**60S ribosomal export protein NMD3 (nmd3) in Danio rerio [Q5BLF0]**

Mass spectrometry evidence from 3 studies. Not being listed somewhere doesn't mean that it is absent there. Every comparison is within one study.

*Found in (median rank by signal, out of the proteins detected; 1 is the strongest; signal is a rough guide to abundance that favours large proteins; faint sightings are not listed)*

  PAC2 cells — #2500 of 6400 (1 study)
  larval trunk — #2400 of 5700 (1 study)
  embryo — #4900 of 7700 (1 study)

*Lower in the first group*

  day 14 (stationary phase) vs day 8 (exponential phase) — zebrafish PAC2 embryonic cell line cultured cells — 1.7-fold (n=4)
  day 28 (late stationary phase) vs day 4 (early exponential phase) — zebrafish PAC2 embryonic cell line cultured cells — 2.3-fold (n=3)
  day 18 (early stationary phase) vs day 7 (mid-exponential phase) — zebrafish PAC2 embryonic cell line cultured cells — 2.9-fold (n=3)